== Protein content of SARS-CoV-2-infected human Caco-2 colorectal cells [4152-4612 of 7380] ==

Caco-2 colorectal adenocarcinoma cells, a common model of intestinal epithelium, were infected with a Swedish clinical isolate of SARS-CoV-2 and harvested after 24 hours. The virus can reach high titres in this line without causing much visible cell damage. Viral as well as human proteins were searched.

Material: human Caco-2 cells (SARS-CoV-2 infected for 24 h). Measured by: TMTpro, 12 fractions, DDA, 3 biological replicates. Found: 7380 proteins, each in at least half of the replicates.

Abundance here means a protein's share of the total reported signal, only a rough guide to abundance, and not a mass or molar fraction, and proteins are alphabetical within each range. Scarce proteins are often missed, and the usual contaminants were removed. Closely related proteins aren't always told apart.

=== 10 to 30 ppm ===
• ABCB10
• ABCB11
• ABCB6
• ABHD4
• ABT1
• ACOX3
• ACSM3
• ACTR5
• ADGRE5
• AFF4
• AFTPH
• AHCYL1
• AKT1S1
• ALG10
• ALG13
• ALG6
• AMFR
• AMPD2
• ANKMY2
• ANKRD28
• ARID1B
• ARIH2
• ARL2BP
• ARSA
• ARSB
• ASCC2
• ASRGL1
• ATG9A
• ATM
• ATP5MJ
• ATP7A
• ATP7B
• ATPAF2
• ATRN
• B3GAT3
• B4GAT1
• BAG4
• BAG5
• BCKDK
• BDH2
• BET1L
• BICD2
• BRCC3
• BRD1
• BRMS1
• BUD23
• C11orf68
• C2orf49
• CARS2
• CASC3
• CASP4
• CBLL1
• CBR3
• CBR4
• CBX8
• CCDC22
• CCDC25
• CCDC43
• CCN1
• CCNH
• CCNY
• CCPG1
• CCZ1B
• CD58
• CDAN1
• CDC45
• CDK17
• CDK5RAP2
• CENATAC
• CGGBP1
• CHCHD1
• CHCHD4
• CHD7
• CHEK2
• CHMP4C
• CHMP7
• CIAO2A
• CKAP2
• CKMT1A
• CLDN4
• CLK1
• CMIP
• COG3
• COG7
• COG8
• COL5A2
• CPS1
• CREBBP
• CREG1
• CRIP2
• CRYZL1
• CSNK1D
• CTDP1
• CTDSPL2
• CXorf38
• DAAM1
• DCP1A
• DCTPP1
• DCUN1D5
• DDR1
• DHRS11
• DHX35
• DIAPH3
• DLGAP5
• DNAAF10
• DNAJC16
• DNMT3B
• DOCK5
• DOCK8
• DPH1
• DSN1
• DTNBP1
• DVL2
• ECSIT
• EEF1AKMT4
• EEPD1
• EHD2
• EHMT2
• EIF1AD
• EIF2AK3
• EIF2AK4
• EIF2D
• EIF4E2
• ELF1
• ELMO3
• ELMOD2
• ELP2
• ENO2
• EPN2
• ERI1
• ERI3
• ESCO1
• ETNK1
• EXOC6B
• EXT2
• EZH2
• F3
• FA2H
• FADS2
• FAM111B
• FARP2
• FKBP14
• FNTB
• FOXK2
• FOXP4
• FRRS1
• FRYL
• FUNDC1
• FYTTD1
• GAB2
• GALK2
• GALNS
• GCC1
• GEMIN6
• GGPS1
• GINS3
• GLMN
• GNA12
• GPALPP1
• GPATCH1
• GPATCH11
• GPC1
• GPHN
• GPX7
• GRB10
• GTF2H1
• GTF2H2
• GYG2
• HDAC7
• HEATR5A
• HEATR5B
• HERC5
• HIRA
• HMGCS2
• HMGN4
• HNF1A
• HPS6
• HSPA13
• IFT25
• IGF2
• IGSF3
• INPP4B
• INPP5K
• INTS10
• INTS7
• ISG20L2
• ITGA1
• ITPK1
• JAGN1
• KALRN
• KCMF1
• KIF14
• KIF15
• KIF5A
• KLHDC4
• KNSTRN
• LAMB2
• LAMTOR5
• LGALSL
• LIPH
• LMBRD1
• LRIF1
• LRRC41
• LRRFIP2
• LSM7
• MACO1
• MADD
• MAGED1
• MAGI1
• MAP1LC3B
• MAP2K7
• MAP7D1
• MAPKAPK2
• MB21D2
• MBLAC2
• MBP
• MCEE
• MEAF6
• MECR
• MED12
• MED16
• MED17
• MED24
• MED27
• MED4
• MED6
• MEF2D
• MEMO1
• METTL16
• METTL9
• MICAL3
• MICALL2
• MINPP1
• MKRN2
• MLF2
• MMTAG2
• MOCS2
• MOSPD2
• MPC2
• MPI
• MRPL18
• MRPL54
• MRPL55
• MRS2
• MT-ATP6
• MTCL1
• MTCL2
• MTMR1
• MYD88
• MYO9B
• NAA30
• NAA40
• NADSYN1
• NCAPH2
• NCDN
• NDE1
• NEDD4
• NEDD4L
• NEPRO
• NFXL1
• NID1
• NNMT
• NOMO2
• NPEPL1
• NPM3
• NQO2
• NR2F6
• NRM
• NSD2
• NSMCE1
• NSMCE3
• NT5DC3
• NUDT19
• NUDT4
• OAS2
• OTUD7B
• PANK4
• PANX1
• PARG
• PARP4
• PCBP3
• PDE4DIP
• PDZD11
• PEX26
• PFKFB3
• PGK2
• PHKB
• PHKG2
• PI4K2B
• PIEZO1
• PIK3C3
• PIK3R1
• PKN1
• PLBD1
• PLEKHA6
• PNISR
• POLA1
• POLE3
• POP4
• PPIP5K2
• PPP1R14B
• PPP1R18
• PPP2R2D
• PPP2R5C
• PPP2R5E
• PPP4R3B
• PPT2
• PRMT7
• PRPF39
• PRUNE1
• PSMB10
• PSMB9
• PTPN14
• PTPN2
• PUM2
• PXMP2
• PYCR3
• QPCTL
• QTRT1
• QTRT2
• RAB11FIP5
• RAB27A
• RAB6C
• RABEP2
• RAI1
• RALGAPB
• RBFOX2
• RBPJ
• RCOR3
• RELCH
• RFT1
• RHOB
• RHOT1
• RNASEH2C
• RNASET2
• RNF149
• RNF169
• RNF25
• RNF34
• RNGTT
• RPAP1
• RPL26L1
• RPRD1A
• RPUSD4
• RUFY2
• S100A8
• SAMD4A
• SAP130
• SARAF
• SCO2
• SDR39U1
• SELENOS
• SFXN3
• SFXN4
• SHCBP1
• SIPA1L1
• SKA1
• SKA3
• SLC12A7
• SLC12A9
• SLC19A1
• SLC1A1
• SLC20A2
• SLC35A2
• SLC7A1
• SLC7A6
• SLC7A6OS
• SMC5
• SMC6
• SMG8
• SMIM12
• SOWAHC
• SP1
• SP3
• SPAST
• SPDL1
• SPIN1
• SRCIN1
• STAP2
• STAU2
• STBD1
• STRIP1
• STX16
• SUDS3
• SUOX
• SYP
• TAB1
• TAF6
• TANC1
• TAPBP
• TASOR2
• TAX1BP3
• TCEAL4
• TDP1
• TERF2
• TERF2IP
• TEX30
• THAP11
• TINAGL1
• TMEM259
• TMEM263
• TMEM68
• TMEM9
• TMLHE
• TNIK
• TOM1L1
• TONSL
• TOP3A
• TPMT
• TPRG1L
• TRIM71
• TRMT2A
• TSC1
• TSC2
• TSPYL1
• TTC7A
• TUBAL3
• UBE2G2
• UBE2H
• UBQLN1
• UBTD2
• UCK2
• UCKL1
• UGT1A1
• UGT8
• UPF3B
• VEZF1
• VMA21
• VPS28
• VPS33B
• VPS39
• VPS4A
• VRK3
• WAC
• WASH2P
• WBP4
• WDR4
• WDR41
• WDR45B
• WDR48
• WDSUB1
• WWC1
• XPO6
• XXYLT1
• XYLB
• YIF1B
• ZBED1
• ZBTB7B
• ZC3H8
• ZC3HAV1L
• ZDHHC13
• ZDHHC5
• ZFP36L2
• ZFYVE16
• ZFYVE19
• ZMYM4
• ZNF148
• ZNF30
• ZNF512B
• ZNRD2
• ZWILCH